Title: small monomeric GTPase (Rab39a) in Rattus norvegicus

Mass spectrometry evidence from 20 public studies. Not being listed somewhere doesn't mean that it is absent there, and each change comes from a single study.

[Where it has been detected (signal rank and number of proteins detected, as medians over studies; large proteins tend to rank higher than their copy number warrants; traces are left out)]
INS-1E cells [no. 830 of 10000 (1 study)]
frontal cortex [no. 850 of 5800 (2 studies, 590 to 1100)]
cerebellum molecular layer [no. 1800 of 5100 (1 study)]
hippocampus [no. 1700 of 4600 (8 studies, middle half 1600 to 2000)]
medial amygdala [no. 1700 of 4500 (1 study)]
cerebellar white matter [no. 1900 of 4900 (1 study)]
nucleus accumbens [no. 2100 of 5900 (2 studies, 1500 to 2700)]
medial prefrontal cortex [no. 1900 of 4500 (1 study)]
cultured neuronal cells [no. 2500 of 6300 (1 study)]
INS-1 cells [no. 2300 of 5000 (1 study)]
neocortex [no. 2100 of 3300 (1 study)]
neurointermediate lobe of pituitary [no. 3700 of 7400 (2 studies, 3100 to 4300)]

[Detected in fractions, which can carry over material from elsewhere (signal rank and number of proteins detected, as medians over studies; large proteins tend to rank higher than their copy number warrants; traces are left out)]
brain, synaptic vesicles [no. 120 of 2300 (2 studies, 44 to 200)]
INS-1E cells, membranes [no. 640 of 9300 (1 study)]
frontal cortex, synaptosomes [no. 730 of 6700 (1 study)]
INS-1E cells, nucleus [no. 970 of 9300 (1 study)]
INS-1E cells, cytoplasm [no. 1400 of 6800 (1 study)]

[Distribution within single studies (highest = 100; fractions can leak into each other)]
fractions of INS-1E cells: membranes 100, nucleus 91, whole 73, cytoplasm 42

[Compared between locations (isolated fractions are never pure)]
Rattus norvegicus brain | synaptic vesicle fraction vs synaptosome fraction | 8-fold higher (n=3)
Rattus norvegicus INS-1E cells | cytoplasm vs total lysate | 2.2-fold lower (n=3)